# CNAG_01794, 2-hydroxyacid dehydrogenase, Cryptococcus neoformans

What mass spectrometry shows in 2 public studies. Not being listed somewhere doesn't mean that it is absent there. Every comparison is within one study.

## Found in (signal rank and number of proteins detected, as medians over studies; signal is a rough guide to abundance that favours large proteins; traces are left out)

- cultured cells: #1800 of 3500 (2 studies, 1800 to 1900)

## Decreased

- DMEM at 37°C and 5% CO2 vs YPD at 30°C, wild type [Cryptococcus neoformans KN99 cells]: 3.1× (n=4)
- latent isolate UgCl223 vs reference strain KN99α [Cryptococcus neoformans serotype A strains cultured in YPD broth]: 2× (n=4)